== Tigar – Fructose-2,6-bisphosphatase TIGAR in Cricetulus griseus ==

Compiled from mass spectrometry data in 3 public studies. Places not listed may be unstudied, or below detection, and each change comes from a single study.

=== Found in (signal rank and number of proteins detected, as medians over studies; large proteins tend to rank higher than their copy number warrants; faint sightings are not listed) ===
* CHO-K1 cells; no. 860 of 4400 (3 studies, 820 to 1800)
* CHO-K1GS cells; no. 2900 of 4700 (1 study)

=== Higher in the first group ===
* non-antibody-producing CHO-K1GS cells grown in shake-flask culture; stationary phase (168 h) vs exponential growth phase (96 h): 1.5x (n=4)